## Proteome of wild-type mouse left ventricle at six months (rows 1–185 of 743)

Left ventricular heart muscle was taken from six-month-old wild-type mice, siblings of desmin knock-out animals, and its proteins were measured by label-free mass spectrometry. The adult ventricle relies mainly on mitochondrial fatty acid oxidation for ATP, and its cardiomyocytes are packed with sarcomeres and mitochondria.

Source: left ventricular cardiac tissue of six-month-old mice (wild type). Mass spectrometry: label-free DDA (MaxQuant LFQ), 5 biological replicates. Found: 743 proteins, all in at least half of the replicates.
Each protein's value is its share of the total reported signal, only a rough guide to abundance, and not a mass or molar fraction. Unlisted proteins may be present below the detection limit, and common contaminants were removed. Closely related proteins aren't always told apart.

Myl3 (Myosin light chain 3) [P09542]: 5.8%; Hbb-b1 (Hemoglobin subunit beta-1) [P02088]: 5.6%; Actc1/Acta2/Actg2 (Actin, alpha cardiac muscle 1) [P68033]: 4.8%; Atp5f1b (ATP synthase F(1) complex catalytic subunit beta, mitochondrial) [P56480]: 3.4%; Myh6 (Myosin-6) [Q02566]: 3.2%; Hba (Hemoglobin subunit alpha) [P01942]: 3.1%; Gapdh (Glyceraldehyde-3-phosphate dehydrogenase) [P16858]: 2.9%; Atp5f1a (ATP synthase F(1) complex subunit alpha, mitochondrial) [Q03265]: 2%; Fabp3 (Fatty acid-binding protein, heart) [P11404]: 2%; Mdh2 (Malate dehydrogenase, mitochondrial) [P08249]: 1.8%; Alb (Albumin) [P07724]: 1.8%; Slc25a4 (ADP/ATP translocase 1) [P48962]: 1.7%; Aco2 (Aconitate hydratase, mitochondrial) [Q99KI0]: 1.6%; Cox5b (Cytochrome c oxidase subunit 5B, mitochondrial) [P19536]: 1.5%; Mdh1 (Malate dehydrogenase, cytoplasmic) [P14152]: 1.3%; Aldoa (Fructose-bisphosphate aldolase A) [P05064]: 1.2%; Ckm (Creatine kinase M-type) [P07310]: 1.2%; Tpm1 (Tropomyosin alpha-1 chain) [P58771]: 1%; Atp5pd (ATP synthase peripheral stalk subunit d, mitochondrial) [Q9DCX2]: 0.89%; Etfb (Electron transfer flavoprotein subunit beta) [Q9DCW4]: 0.84%; Atp5me (ATP synthase F(0) complex subunit e, mitochondrial) [Q06185]: 0.82%; Tnnt2 (Troponin T, cardiac muscle) [P50752]: 0.82%; Akr1b1 (Aldo-keto reductase family 1 member B1) [P45376]: 0.78%; Hadha (Trifunctional enzyme subunit alpha, mitochondrial) [Q8BMS1]: 0.69%; Tpm3 (Tropomyosin alpha-3 chain) [P21107]: 0.67%; Myl2 (Myosin regulatory light chain 2, ventricular/cardiac muscle isoform) [P51667]: 0.67%; Atp5pf (ATP synthase peripheral stalk subunit F6, mitochondrial) [P97450]: 0.66%; Got1 (Aspartate aminotransferase, cytoplasmic) [P05201]: 0.66%; Atp2a2 (Sarcoplasmic/endoplasmic reticulum calcium ATPase 2) [O55143]: 0.64%; Mybpc3 (Myosin-binding protein C, cardiac-type) [O70468]: 0.6%.
Hadhb (Trifunctional enzyme subunit beta, mitochondrial) [Q99JY0]: 0.59%; Acaa2 (3-ketoacyl-CoA thiolase, mitochondrial) [Q8BWT1]: 0.59%; Mb (Myoglobin) [P04247]: 0.59%; Got2 (Aspartate aminotransferase, mitochondrial) [P05202]: 0.58%; Acadm (Medium-chain specific acyl-CoA dehydrogenase, mitochondrial) [P45952]: 0.56%; Idh2 (Isocitrate dehydrogenase [NADP], mitochondrial) [P54071]: 0.55%; Tpi1 (Triosephosphate isomerase) [P17751]: 0.55%; Uqcrc1 (Cytochrome b-c1 complex subunit 1, mitochondrial) [Q9CZ13]: 0.53%; Ndufa4 (Cytochrome c oxidase subunit NDUFA4) [Q62425]: 0.52%; Ckmt2 (Creatine kinase S-type, mitochondrial) [Q6P8J7]: 0.51%; Prdx5 (Peroxiredoxin-5, mitochondrial) [P99029]: 0.51%; Vdac1 (Non-selective voltage-gated ion channel VDAC1) [Q60932]: 0.5%; Acat1 (Acetyl-CoA acetyltransferase, mitochondrial) [Q8QZT1]: 0.49%; Eef1a2 (Elongation factor 1-alpha 2) [P62631]: 0.49%; Csrp3 (Cysteine and glycine-rich protein 3) [P50462]: 0.48%; Hadh (Hydroxyacyl-coenzyme A dehydrogenase, mitochondrial) [Q61425]: 0.48%; Eci1 (Enoyl-CoA delta isomerase 1, mitochondrial) [P42125]: 0.47%; Cox4i1 (Cytochrome c oxidase subunit 4 isoform 1, mitochondrial) [P19783]: 0.46%; H2az2/H2az1/H2ax/… (Histone H2A.V) [Q3THW5]: 0.44%; Sucla2 (Succinate--CoA ligase [ADP-forming] subunit beta, mitochondrial) [Q9Z2I9]: 0.44%; Pdha1 (Pyruvate dehydrogenase E1 component subunit alpha, somatic form, mitochondrial) [P35486]: 0.44%; Cycs (Cytochrome c, somatic) [P62897]: 0.43%; Decr1 (2,4-dienoyl-CoA reductase [(3E)-enoyl-CoA-producing], mitochondrial) [Q9CQ62]: 0.39%; Actn2 (Alpha-actinin-2) [Q9JI91]: 0.39%; Echs1 (Enoyl-CoA hydratase, mitochondrial) [Q8BH95]: 0.39%; Uqcrc2 (Cytochrome b-c1 complex subunit 2, mitochondrial) [Q9DB77]: 0.38%; Etfdh (Electron transfer flavoprotein-ubiquinone oxidoreductase, mitochondrial) [Q921G7]: 0.38%; Idh3a (Isocitrate dehydrogenase [NAD] subunit alpha, mitochondrial) [Q9D6R2]: 0.38%; Sdha (Succinate dehydrogenase [ubiquinone] flavoprotein subunit, mitochondrial) [Q8K2B3]: 0.37%; Slc25a3 (Solute carrier family 25 member 3) [Q8VEM8]: 0.37%.
Ndufb3 (NADH dehydrogenase [ubiquinone] 1 beta subcomplex subunit 3) [Q9CQZ6]: 0.37%; Eno3 (Beta-enolase) [P21550]: 0.37%; Acadvl (Very long-chain specific acyl-CoA dehydrogenase, mitochondrial) [P50544]: 0.36%; Oxct1 (Succinyl-CoA:3-ketoacid coenzyme A transferase 1, mitochondrial) [Q9D0K2]: 0.35%; Ak1 (Adenylate kinase isoenzyme 1) [Q9R0Y5]: 0.34%; Dld (Dihydrolipoyl dehydrogenase, mitochondrial) [O08749]: 0.34%; Cryab (Alpha-crystallin B chain) [P23927]: 0.34%; Pkm (Pyruvate kinase PKM) [P52480]: 0.33%; Gatd3 (Glutamine amidotransferase-like class 1 domain-containing protein 3, mitochondrial) [Q9D172]: 0.32%; H4c1 (Histone H4) [P62806]: 0.32%; Uqcrfs1 (Cytochrome b-c1 complex subunit Rieske, mitochondrial) [Q9CR68]: 0.31%; Ndufs1 (NADH-ubiquinone oxidoreductase 75 kDa subunit, mitochondrial) [Q91VD9]: 0.3%; Suclg1 (Succinate--CoA ligase [ADP/GDP-forming] subunit alpha, mitochondrial) [Q9WUM5]: 0.3%; Des (Desmin) [P31001]: 0.29%; H2bc4/H2bc9/H2bc7/… (Histone H2B type 1-C/E/G) [Q6ZWY9]: 0.29%; Acadl (Long-chain specific acyl-CoA dehydrogenase, mitochondrial) [P51174]: 0.28%; Sod2 (Superoxide dismutase [Mn], mitochondrial) [P09671]: 0.28%; Ldhb (L-lactate dehydrogenase B chain) [P16125]: 0.28%; Dlst (Dihydrolipoyllysine-residue succinyltransferase component of 2-oxoglutarate dehydrogenase complex, mitochondrial) [Q9D2G2]: 0.27%; Srl (Sarcalumenin) [Q7TQ48]: 0.27%; Ivd (Isovaleryl-CoA dehydrogenase, mitochondrial) [Q9JHI5]: 0.27%; Atp5f1c (ATP synthase F(1) complex subunit gamma, mitochondrial) [Q91VR2]: 0.26%; Fh (Fumarate hydratase, mitochondrial) [P97807]: 0.25%; Prdx2 (Peroxiredoxin-2) [Q61171]: 0.25%; Apoa1 (Apolipoprotein A-I) [Q00623]: 0.25%; Hspa8 (Heat shock cognate 71 kDa protein) [P63017]: 0.24%; Hspd1 (60 kDa heat shock protein, mitochondrial) [P63038]: 0.24%; Ndufa10 (NADH dehydrogenase [ubiquinone] 1 alpha subcomplex subunit 10, mitochondrial) [Q99LC3]: 0.24%; Hspb6 (Heat shock protein beta-6) [Q5EBG6]: 0.24%; Idh3b (Isocitrate dehydrogenase) [Q91VA7]: 0.24%.
Tnni3 (Troponin I, cardiac muscle) [P48787]: 0.23%; Atp5po (ATP synthase peripheral stalk subunit OSCP, mitochondrial) [Q9DB20]: 0.22%; Hspe1 (10 kDa heat shock protein, mitochondrial) [Q64433]: 0.22%; Nme2/Nme1 (Nucleoside diphosphate kinase B) [Q01768]: 0.22%; Dhrs4 (Dehydrogenase/reductase SDR family member 4) [Q99LB2]: 0.22%; Ttn (Titin) [A2ASS6]: 0.21%; Cs (Citrate synthase, mitochondrial) [Q9CZU6]: 0.2%; Atp5pb (ATP synthase peripheral stalk subunit b, mitochondrial) [Q9CQQ7]: 0.2%; Nipsnap2 (Protein NipSnap homolog 2) [O55126]: 0.2%; Ldb3 (LIM domain-binding protein 3) [Q9JKS4]: 0.2%; Ogdh (2-oxoglutarate dehydrogenase complex component E1) [Q60597]: 0.2%; Vdac2 (Non-selective voltage-gated ion channel VDAC2) [Q60930]: 0.2%; Casq2 (Calsequestrin-2) [O09161]: 0.19%; Tufm (Elongation factor Tu, mitochondrial) [Q8BFR5]: 0.19%; Acsl1 (Long-chain-fatty-acid--CoA ligase 1) [P41216]: 0.19%; Tnnc1 (Troponin C, slow skeletal and cardiac muscles) [P19123]: 0.19%; Myom2 (Myomesin 2) [Q14BI5]: 0.19%; Vim (Vimentin) [P20152]: 0.19%; Acot2/Acot1 (Acyl-coenzyme A thioesterase 2, mitochondrial) [Q9QYR9]: 0.18%; Hsp90ab1 (Heat shock protein HSP 90-beta) [P11499]: 0.18%; Prdx1 (Peroxiredoxin-1) [P35700]: 0.18%; Cyc1 (Cytochrome c1, heme protein, mitochondrial) [Q9D0M3]: 0.18%; Mtatp8 (ATP synthase F(0) complex subunit 8) [P03930]: 0.18%; Ndufs5 (NADH dehydrogenase [ubiquinone] iron-sulfur protein 5) [Q99LY9]: 0.18%; Sod1 (Superoxide dismutase [Cu-Zn]) [P08228]: 0.18%; Sdhb (Succinate dehydrogenase [ubiquinone] iron-sulfur subunit, mitochondrial) [Q9CQA3]: 0.18%; Vdac3 (Non-selective voltage-gated ion channel VDAC3) [Q60931]: 0.17%; Vwa8 (von Willebrand factor A domain-containing protein 8) [Q8CC88]: 0.17%; Myom1 (Myomesin-1) [Q62234]: 0.17%; Pygm (Glycogen phosphorylase, muscle form) [Q9WUB3]: 0.16%.
Ndufs6 (NADH dehydrogenase [ubiquinone] iron-sulfur protein 6, mitochondrial) [P52503]: 0.16%; Immt (MICOS complex subunit Mic60) [Q8CAQ8]: 0.16%; Ndufs8 (NADH dehydrogenase [ubiquinone] iron-sulfur protein 8, mitochondrial) [Q8K3J1]: 0.16%; Ndrg2 (Protein NDRG2) [Q9QYG0]: 0.15%; Dlat (Dihydrolipoyllysine-residue acetyltransferase component of pyruvate dehydrogenase complex, mitochondrial) [Q8BMF4]: 0.15%; Ndufb4 (NADH dehydrogenase [ubiquinone] 1 beta subcomplex subunit 4) [Q9CQC7]: 0.15%; Hspa9 (Stress-70 protein, mitochondrial) [P38647]: 0.15%; Tubb4b/Tubb4a (Tubulin beta-4B chain) [P68372]: 0.15%; Ywhae (14-3-3 protein epsilon) [P62259]: 0.14%; Ndufv1 (NADH dehydrogenase [ubiquinone] flavoprotein 1, mitochondrial) [Q91YT0]: 0.14%; Chchd3 (MICOS complex subunit Mic19) [Q9CRB9]: 0.14%; Ech1 (Delta(3,5)-Delta(2,4)-dienoyl-CoA isomerase, mitochondrial) [O35459]: 0.14%; Tf (Serotransferrin) [Q921I1]: 0.14%; Ndufv2 (NADH dehydrogenase [ubiquinone] flavoprotein 2, mitochondrial) [Q9D6J6]: 0.13%; Cpt1b (Carnitine O-palmitoyltransferase 1, muscle isoform) [Q924X2]: 0.13%; Gstm2 (Glutathione S-transferase Mu 2) [P15626]: 0.13%; Cox6b1 (Cytochrome c oxidase subunit 6B1) [P56391]: 0.13%; Pdhb (Pyruvate dehydrogenase E1 component subunit beta, mitochondrial) [Q9D051]: 0.13%; Ndufa5 (NADH dehydrogenase [ubiquinone] 1 alpha subcomplex subunit 5) [Q9CPP6]: 0.13%; Ndufs2 (NADH dehydrogenase [ubiquinone] iron-sulfur protein 2, mitochondrial) [Q91WD5]: 0.13%; Gstm1 (Glutathione S-transferase Mu 1) [P10649]: 0.12%; Ndufa6 (NADH dehydrogenase [ubiquinone] 1 alpha subcomplex subunit 6) [Q9CQZ5]: 0.12%; Slc25a11 (Mitochondrial 2-oxoglutarate/malate carrier protein) [Q9CR62]: 0.12%; Acads (Short-chain specific acyl-CoA dehydrogenase, mitochondrial) [Q07417]: 0.12%; Aldh6a1 (Methylmalonate-semialdehyde/malonate-semialdehyde dehydrogenase [acylating], mitochondrial) [Q9EQ20]: 0.12%; Fabp4 (Fatty acid-binding protein, adipocyte) [P04117]: 0.11%; Pgk1 (Phosphoglycerate kinase 1) [P09411]: 0.11%; Ywhag (14-3-3 protein gamma) [P61982]: 0.11%; Ldha (L-lactate dehydrogenase A chain) [P06151]: 0.11%; Uqcr10 (Cytochrome b-c1 complex subunit 9) [Q8R1I1]: 0.11%.
Rack1 (Small ribosomal subunit protein RACK1) [P68040]: 0.11%; Slc25a5 (ADP/ATP translocase 2) [P51881]: 0.1%; Atp1a1 (Sodium/potassium-transporting ATPase subunit alpha-1) [Q8VDN2]: 0.1%; Pgam2 (Phosphoglycerate mutase 2) [O70250]: 0.1%; Eno1 (Alpha-enolase) [P17182]: 0.1%; Ndufa9 (NADH dehydrogenase [ubiquinone] 1 alpha subcomplex subunit 9, mitochondrial) [Q9DC69]: 0.099%; Prdx6 (Peroxiredoxin-6) [O08709]: 0.098%; Ndufv3 (NADH dehydrogenase [ubiquinone] flavoprotein 3, mitochondrial) [Q8BK30]: 0.097%; Slc25a12 (Electrogenic aspartate/glutamate antiporter SLC25A12, mitochondrial) [Q8BH59]: 0.096%; Myoz2 (Myozenin-2) [Q9JJW5]: 0.096%; Pebp1 (Phosphatidylethanolamine-binding protein 1) [P70296]: 0.095%; Apoo (MICOS complex subunit Mic26) [Q9DCZ4]: 0.095%; Hpx (Hemopexin) [Q91X72]: 0.092%; Acss1 (Acetyl-coenzyme A synthetase 2-like, mitochondrial) [Q99NB1]: 0.09%; Slc25a13 (Electrogenic aspartate/glutamate antiporter SLC25A13, mitochondrial) [Q9QXX4]: 0.088%; Crat (Carnitine O-acetyltransferase) [P47934]: 0.088%; Mpc2 (Mitochondrial pyruvate carrier 2) [Q9D023]: 0.086%; Cfl1 (Cofilin-1) [P18760]: 0.085%; Aldh4a1 (Delta-1-pyrroline-5-carboxylate dehydrogenase, mitochondrial) [Q8CHT0]: 0.083%; Atp1b1 (Sodium/potassium-transporting ATPase subunit beta-1) [P14094]: 0.083%; Idh3g (Isocitrate dehydrogenase [NAD] subunit gamma 1, mitochondrial) [P70404]: 0.083%; Cavin1 (Caveolae-associated protein 1) [O54724]: 0.083%; Bcat2 (Branched-chain-amino-acid aminotransferase, mitochondrial) [O35855]: 0.08%; Fhl2 (Four and a half LIM domains protein 2) [O70433]: 0.08%; Ndufb8 (NADH dehydrogenase [ubiquinone] 1 beta subcomplex subunit 8, mitochondrial) [Q9D6J5]: 0.08%; Cd36 (Platelet glycoprotein 4) [Q08857]: 0.079%; Nebl (Nebulette) [B7ZCI2]: 0.079%; Vcl (Vinculin) [Q64727]: 0.077%; Ndufs3 (NADH dehydrogenase [ubiquinone] iron-sulfur protein 3, mitochondrial) [Q9DCT2]: 0.077%; Phb1 (Prohibitin 1) [P67778]: 0.076%.
Ndufb7 (NADH dehydrogenase [ubiquinone] 1 beta subcomplex subunit 7) [Q9CR61]: 0.074%; Tuba4a (Tubulin alpha-4A chain) [P68368]: 0.073%; Etfa (Electron transfer flavoprotein subunit alpha, mitochondrial) [Q99LC5]: 0.072%; Pzp (Pregnancy zone protein) [Q61838]: 0.072%; Hspa5 (Endoplasmic reticulum chaperone BiP) [P20029]: 0.072%.

The most abundant proteins are the cardiac contractile machinery (ventricular myosin light chains, cardiac actin, alpha-myosin heavy chain, cardiac troponin T) alongside ATP synthase subunits, TCA cycle enzymes and beta-oxidation enzymes such as the trifunctional enzyme and medium-chain acyl-CoA dehydrogenase, reflecting the heart's oxidative metabolism. Hemoglobin and albumin rank high because the tissue contains blood. Animals of both sexes were used, so Y-linked proteins can appear at low levels.